# Proteins in the anion exchange late peak of human thoracic aortic aneurysm extracts (rows 1–206 of 1651)

Aortic wall removed from patients during surgery for thoracic aortic aneurysm was extracted in guanidine hydrochloride, a chaotrope that solubilises matrix proteins including proteoglycans. The extract was passed over a DEAE anion exchange resin, and the material eluting late in the salt gradient was collected. Because proteoglycans carry densely sulfated, negatively charged glycosaminoglycan chains, they bind tightly and elute late. Samples were stripped of these chains before tryptic digestion so the core proteins could be measured.

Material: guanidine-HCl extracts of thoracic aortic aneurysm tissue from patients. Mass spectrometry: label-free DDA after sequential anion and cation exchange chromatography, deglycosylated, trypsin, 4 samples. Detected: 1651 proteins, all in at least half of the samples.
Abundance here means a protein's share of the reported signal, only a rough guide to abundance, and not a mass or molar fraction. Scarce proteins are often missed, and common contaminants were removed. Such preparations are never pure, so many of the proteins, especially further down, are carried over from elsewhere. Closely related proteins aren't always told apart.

rank,gene,protein_name,share (%),usual_location
1,FLNA,Filamin-A,13,cytoplasm and cell cortex
2,ACTA2,"Actin, aortic smooth muscle",10,cytoplasm and cytoskeleton
3,BGN,Biglycan,9.4,secreted and extracellular space
4,VIM,Vimentin,8.3,cytoplasm and cytoskeleton
5,VCAN,Versican core protein,3.7,secreted and extracellular space
6,ACTN4,Alpha-actinin-4,2.7,nucleus and cytoplasm
7,FN1,Fibronectin,2.4,secreted and extracellular space
8,DCN,Decorin,2.4,secreted and extracellular space
9,LUM,Lumican,2.3,secreted and extracellular space
10,HBB,Hemoglobin subunit beta,2.2,
11,COL14A1,Collagen alpha-1(XIV) chain,2,secreted and extracellular space
12,HSPG2,Basement membrane-specific heparan sulfate proteoglycan core protein,2,secreted and extracellular space
13,FMOD,Fibromodulin,1.7,secreted and extracellular space
14,ACTG1,"Actin, cytoplasmic 2",1.6,cytoplasm and cytoskeleton
15,ALB,Albumin,1.4,secreted
16,ACTN1,Alpha-actinin-1,1.3,cytoplasm and cytoskeleton
17,HBA1,Hemoglobin subunit alpha,1.2,
18,TLN1,Talin-1,0.99,cell projection and ruffle membrane
19,IGHG1,Immunoglobulin heavy constant gamma 1,0.93,secreted and cell membrane
20,MFAP4,Microfibril-associated glycoprotein 4,0.86,secreted and extracellular space
21,COL6A3,Collagen alpha-3(VI) chain,0.7,secreted and extracellular space
22,OGN,Mimecan,0.66,secreted and extracellular space
23,CLU,Clusterin,0.65,secreted and cytoplasm
24,PRELP,Prolargin,0.59,secreted and extracellular space
25,EFEMP1,EGF-containing fibulin-like extracellular matrix protein 1,0.58,secreted and extracellular space
26,HSPB1,Heat shock protein beta-1,0.57,cytoplasm and nucleus
27,APCS,Serum amyloid P-component,0.55,secreted
28,DPT,Dermatopontin,0.47,secreted and extracellular space
29,MYL9,Myosin regulatory light polypeptide 9,0.46,cytoplasm and cytoskeleton
30,TUBA1B,Tubulin alpha-1B chain,0.41,cytoplasm and cytoskeleton
31,HAPLN1,Hyaluronan and proteoglycan link protein 1,0.41,secreted and extracellular space
32,GAPDH,Glyceraldehyde-3-phosphate dehydrogenase,0.4,cytoplasm and cytosol
33,COL12A1,Collagen alpha-1(XII) chain,0.36,secreted and extracellular space
34,FBLN1,Fibulin-1,0.34,secreted and extracellular space
35,CSRP1,Cysteine and glycine-rich protein 1,0.34,nucleus
36,FBLN5,Fibulin-5,0.33,secreted and extracellular space
37,C3,Complement C3,0.32,secreted and cell surface
38,COL6A1,Collagen alpha-1(VI) chain,0.31,secreted and extracellular space
39,ADH1B/ADH1A,All-trans-retinol dehydrogenase [NAD(+)] ADH1B,0.3,cytoplasm
40,PLS3,Plastin-3,0.28,cytoplasm
41,ACAN,Aggrecan core protein,0.28,secreted and extracellular space
42,A2M,Alpha-2-macroglobulin,0.28,secreted
43,FHL1,Four and a half LIM domains protein 1,0.28,cytoplasm and nucleus
44,MFGE8,Lactadherin,0.28,membrane and secreted
45,PKM,Pyruvate kinase PKM,0.27,cytoplasm and nucleus
46,SPTAN1,"Spectrin alpha chain, non-erythrocytic 1",0.25,cytoplasm and cytoskeleton
47,TUBB4B,Tubulin beta-4B chain,0.23,cytoplasm and cytoskeleton
48,ENO1,Alpha-enolase,0.23,cytoplasm and cell membrane
49,VTN,Vitronectin,0.22,secreted and extracellular space
50,GSN,Gelsolin,0.22,cytoplasm and cytoskeleton
51,VCL,Vinculin,0.22,cell membrane and cell junction
52,MYO3A,Myosin-IIIa,0.21,cytoplasm and cytoskeleton
53,COL6A2,Collagen alpha-2(VI) chain,0.21,secreted and extracellular space
54,IGKC,Immunoglobulin kappa constant,0.2,secreted and cell membrane
55,LTBP2,Latent-transforming growth factor beta-binding protein 2,0.19,secreted and extracellular space
56,FLNC,Filamin-C,0.19,cytoplasm and membrane
57,ANXA6,Annexin A6,0.19,cytoplasm and melanosome
58,TINAGL1,Tubulointerstitial nephritis antigen-like,0.19,secreted
59,ANXA2/ANXA2P2,Annexin A2,0.19,secreted and extracellular space
60,COL18A1,Collagen alpha-1(XVIII) chain,0.18,secreted and extracellular space
61,ANXA5,Annexin A5,0.18,
62,CALD1,Caldesmon,0.17,cytoplasm and cytoskeleton
63,LTBP4,Latent-transforming growth factor beta-binding protein 4,0.17,secreted and extracellular space
64,LRP1,Prolow-density lipoprotein receptor-related protein 1,0.17,cell membrane and membrane
65,CA1,Carbonic anhydrase 1,0.16,cytoplasm
66,AEBP1,Adipocyte enhancer-binding protein 1,0.16,secreted and cytoplasm
67,SOD3,Extracellular superoxide dismutase [Cu-Zn],0.15,secreted and extracellular space
68,PGK1,Phosphoglycerate kinase 1,0.15,cytoplasm and cytosol
69,LDHA,L-lactate dehydrogenase A chain,0.15,cytoplasm
70,HSP90B1,Endoplasmin,0.14,endoplasmic reticulum and sarcoplasmic reticulum lumen
71,IQGAP1,Ras GTPase-activating-like protein IQGAP1,0.14,cell membrane and nucleus
72,LMCD1,LIM and cysteine-rich domains protein 1,0.14,cytoplasm and nucleus
73,MYL6,Myosin light polypeptide 6,0.13,
74,CAVIN1,Caveolae-associated protein 1,0.13,membrane and caveola
75,SPECC1,Cytospin-B,0.13,nucleus and membrane
76,HSPA1A/HSPA1B,Heat shock 70 kDa protein 1A,0.13,cytoplasm and nucleus
77,HSP90AA1,Heat shock protein HSP 90-alpha,0.12,nucleus and cytoplasm
78,YWHAZ,14-3-3 protein zeta/delta,0.12,cytoplasm and melanosome
79,MYH11,Myosin-11,0.12,melanosome
80,EHD2,EH domain-containing protein 2,0.12,cell membrane and membrane
81,C4A,Complement C4-A,0.12,secreted and synapse
82,TNS1,Tensin-1,0.12,cell surface and cell junction
83,SERPINA1,Alpha-1-antitrypsin,0.12,secreted and endoplasmic reticulum
84,TGM2,Protein-glutamine gamma-glutamyltransferase 2,0.12,cytoplasm and cytosol
85,LGALS1,Galectin-1,0.12,secreted and extracellular space
86,PGM5,Phosphoglucomutase-like protein 5,0.11,cell junction and adherens junction
87,MYLK,"Myosin light chain kinase, smooth muscle",0.11,cytoplasm and cell projection
88,TAGLN,Transgelin,0.11,cytoplasm
89,AOC3,Amine oxidase [copper-containing] 3,0.1,cell membrane
90,WDR1,WD repeat-containing protein 1,0.1,cytoplasm and cytoskeleton
91,LGALS3BP,Galectin-3-binding protein,0.1,secreted and extracellular space
92,DPYSL3,Dihydropyrimidinase-related protein 3,0.1,cytoplasm and cell projection
93,IGHG2,Immunoglobulin heavy constant gamma 2,0.099,secreted and cell membrane
94,CNN3,Calponin-3,0.099,
95,H4C1,Histone H4,0.098,nucleus and chromosome
96,PDLIM7,PDZ and LIM domain protein 7,0.098,cytoplasm and cytoskeleton
97,LTBP1,Latent-transforming growth factor beta-binding protein 1,0.097,secreted and extracellular space
98,CNN1,Calponin-1,0.095,
99,SERPINC1,Antithrombin-III,0.095,secreted and extracellular space
100,EEF1A1/EEF1A1P5,Elongation factor 1-alpha 1,0.094,cytoplasm and nucleus
101,APOE,Apolipoprotein E,0.094,secreted and extracellular space
102,TPM1,Tropomyosin alpha-1 chain,0.094,cytoplasm and cytoskeleton
103,CRIP2,Cysteine-rich protein 2,0.094,
104,MSN,Moesin,0.09,cell membrane and cytoplasm
105,ALDOA,Fructose-bisphosphate aldolase A,0.09,cytoplasm and myofibril
106,HTRA1,Serine protease HTRA1,0.09,cell membrane and secreted
107,IGHA1,Immunoglobulin heavy constant alpha 1,0.089,secreted and cell membrane
108,DPYSL2,Dihydropyrimidinase-related protein 2,0.089,cytoplasm and cytosol
109,GSTP1,Glutathione S-transferase P,0.089,cytoplasm and mitochondrion
110,IGLC3/IGLC2,Immunoglobulin lambda constant 3,0.089,secreted and cell membrane
111,VCP,Transitional endoplasmic reticulum ATPase,0.088,cytoplasm and cytosol
112,IGHM,Immunoglobulin heavy constant mu,0.088,secreted and cell membrane
113,SPTBN1,"Spectrin beta chain, non-erythrocytic 1",0.08,cytoplasm and cytoskeleton
114,CRYAB,Alpha-crystallin B chain,0.08,cytoplasm and nucleus
115,DSTN,Destrin,0.079,
116,MYH10,Myosin-10,0.076,cell projection and lamellipodium
117,HSPA8,Heat shock cognate 71 kDa protein,0.074,cytoplasm and melanosome
118,ATP5F1B,"ATP synthase F(1) complex subunit beta, mitochondrial",0.073,mitochondrion
119,COL15A1,Collagen alpha-1(XV) chain,0.072,secreted and extracellular space
120,ADH5,Alcohol dehydrogenase class-3,0.071,cytoplasm
121,HP,Haptoglobin,0.07,secreted
122,RPS27A/UBC/UBB/…,Ubiquitin-ribosomal protein eS31 fusion protein,0.069,cytoplasm and nucleus
123,UQCRC1,"Cytochrome b-c1 complex subunit 1, mitochondrial",0.065,mitochondrion
124,ADH1C,Alcohol dehydrogenase 1C,0.065,cytoplasm
125,ITGB1,Integrin beta-1,0.063,cell membrane and cell projection
126,LPP,Lipoma-preferred partner,0.062,nucleus and cytoplasm
127,CSRP2,Cysteine and glycine-rich protein 2,0.062,nucleus
128,SPEN,Msx2-interacting protein,0.061,nucleus
129,PALLD,Palladin,0.06,cytoplasm and cytoskeleton
130,KIAA1671,Uncharacterized protein KIAA1671,0.059,
131,HSPA5,Endoplasmic reticulum chaperone BiP,0.059,endoplasmic reticulum and melanosome
132,FGB,Fibrinogen beta chain,0.057,secreted
133,FGG,Fibrinogen gamma chain,0.057,secreted
134,CAP1,Adenylyl cyclase-associated protein 1,0.056,cell membrane
135,LDHB,L-lactate dehydrogenase B chain,0.056,cytoplasm and mitochondrion
136,PLEC,Plectin,0.055,cytoplasm and cytoskeleton
137,TUBB,Tubulin beta chain,0.053,cytoplasm and cytoskeleton
138,LASP1,LIM and SH3 domain protein 1,0.052,cytoplasm and cell cortex
139,H2BC15/H2BC13/H2BC9/…,Histone H2B type 1-N,0.052,nucleus and chromosome
140,TNXB,Tenascin-X,0.051,secreted and extracellular space
141,FBLIM1,Filamin-binding LIM protein 1,0.051,cell junction and focal adhesion
142,CP,Ceruloplasmin,0.051,secreted
143,C4BPA,C4b-binding protein alpha chain,0.051,secreted
144,ANXA1,Annexin A1,0.05,nucleus and cytoplasm
145,RNH1,Ribonuclease inhibitor,0.049,cytoplasm and nucleus
146,SERPINA4,Kallistatin,0.048,secreted
147,MYH9,Myosin-9,0.046,cytoplasm and cytoskeleton
148,HSP90AB1,Heat shock protein HSP 90-beta,0.046,cytoplasm and melanosome
149,ITGA1,Integrin alpha-1,0.045,membrane
150,CALR,Calreticulin,0.045,endoplasmic reticulum and cytoplasm
151,GDI2,Rab GDP dissociation inhibitor beta,0.045,cytoplasm and membrane
152,LAMA5,Laminin subunit alpha-5,0.043,secreted and extracellular space
153,HBD,Hemoglobin subunit delta,0.043,
154,TAGLN2,Transgelin-2,0.042,
155,CTSD,Cathepsin D,0.042,lysosome and melanosome
156,PRDX1,Peroxiredoxin-1,0.041,cytoplasm and melanosome
157,TPM3,Tropomyosin alpha-3 chain,0.04,cytoplasm and cytoskeleton
158,CAVIN3,Caveolae-associated protein 3,0.04,cytoplasm and membrane
159,TGFB1I1,Transforming growth factor beta-1-induced transcript 1 protein,0.039,cell junction and focal adhesion
160,IGHG3,Immunoglobulin heavy constant gamma 3,0.039,secreted and cell membrane
161,EMILIN1,EMILIN-1,0.039,secreted and extracellular space
162,SERPINA3,Alpha-1-antichymotrypsin,0.038,secreted
163,FERMT2,Fermitin family homolog 2,0.038,cytoplasm and cell cortex
164,MAP1B,Microtubule-associated protein 1B,0.037,cytoplasm and cytoskeleton
165,TKT,Transketolase,0.037,
166,DMD,Dystrophin,0.036,cell membrane and sarcolemma
167,PYGB,"Glycogen phosphorylase, brain form",0.036,
168,APOA4,Apolipoprotein A-IV,0.036,secreted
169,ATP5F1A,"ATP synthase F(1) complex subunit alpha, mitochondrial",0.036,mitochondrion and cell membrane
170,TPI1,Triosephosphate isomerase,0.036,cytoplasm
171,LMOD1,Leiomodin-1,0.035,cytoplasm and myofibril
172,POSTN,Periostin,0.035,Golgi and secreted
173,CPXM2,Inactive carboxypeptidase-like protein X2,0.034,secreted
174,CFL1,Cofilin-1,0.034,nucleus and cytoplasm
175,ARPC2,Actin-related protein 2/3 complex subunit 2,0.034,cytoplasm and cytoskeleton
176,ITGA8,Integrin alpha-8,0.033,membrane and cell membrane
177,HAPLN3,Hyaluronan and proteoglycan link protein 3,0.033,secreted and extracellular space
178,APOA1,Apolipoprotein A-I,0.033,secreted
179,ABI3BP,Target of Nesh-SH3,0.033,secreted
180,UBA1,Ubiquitin-like modifier-activating enzyme 1,0.033,cytoplasm and mitochondrion
181,ILK,Scaffold protein ILK,0.032,cell junction and focal adhesion
182,EEF2,Elongation factor 2,0.032,cytoplasm and nucleus
183,FNDC1,Fibronectin type III domain-containing protein 1,0.031,secreted
184,MAMDC2,MAM domain-containing protein 2,0.031,secreted and extracellular space
185,CRIP1,Cysteine-rich protein 1,0.031,
186,FGA,Fibrinogen alpha chain,0.03,secreted
187,PPIA,Peptidyl-prolyl cis-trans isomerase A,0.03,cytoplasm and secreted
188,CSPG4,Chondroitin sulfate proteoglycan 4,0.03,cell membrane and apical cell membrane
189,HPX,Hemopexin,0.03,secreted
190,ITIH2,Inter-alpha-trypsin inhibitor heavy chain H2,0.029,secreted
191,GNB1,Guanine nucleotide-binding protein G(I)/G(S)/G(T) subunit beta-1,0.029,
192,NEXN,Nexilin,0.029,cytoplasm and cytoskeleton
193,SERPING1,Plasma protease C1 inhibitor,0.028,secreted
194,TGFBI,Transforming growth factor-beta-induced protein ig-h3,0.028,secreted and extracellular space
195,FRZB,Secreted frizzled-related protein 3,0.028,secreted
196,DES,Desmin,0.028,cytoplasm and myofibril
197,ALDH1A1,Aldehyde dehydrogenase 1A1,0.028,cytoplasm and cytosol
198,CD44,CD44 antigen,0.027,cell membrane and cell projection
199,RTN4,Reticulon-4,0.027,endoplasmic reticulum and cell membrane
200,S100A4,Protein S100-A4,0.027,secreted and nucleus
201,PARVA,Alpha-parvin,0.027,cell junction and focal adhesion
202,HMGB1/HMGB1P1,High mobility group protein B1,0.027,nucleus and chromosome
203,CANX,Calnexin,0.027,endoplasmic reticulum and mitochondrion
204,CLTC,Clathrin heavy chain 1,0.027,cytoplasmic vesicle membrane and membrane
205,PGAM1,Phosphoglycerate mutase 1,0.027,
206,MCAM,Cell surface glycoprotein MUC18,0.027,membrane

Proteoglycans rank high: biglycan, versican, decorin, lumican, perlecan (HSPG2), fibromodulin, mimecan and prolargin all sit among the leading proteins, alongside the smooth muscle cytoskeleton (filamin A, smooth muscle actin, vimentin). Haemoglobin, albumin and immunoglobulin come from blood retained in the vessel wall. The fraction is an enrichment, not a whole-tissue inventory.